Chlorocebus sabaeus ATP-dependent RNA helicase DHX29 (DHX29)

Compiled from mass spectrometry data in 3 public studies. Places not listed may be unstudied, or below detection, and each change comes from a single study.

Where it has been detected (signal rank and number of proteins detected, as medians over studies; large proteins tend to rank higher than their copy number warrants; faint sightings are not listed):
  COS-7 cells	#1700 of 7900 (1 study)
  Vero E6 cells	#1500 of 5100 (2 studies, 1200 to 1900)
  Vero E6 cells (Chlorocebus sabaeus with Severe acute respiratory syndrome coronavirus 2)	#1700 of 5200 (2 studies, 1200 to 2200)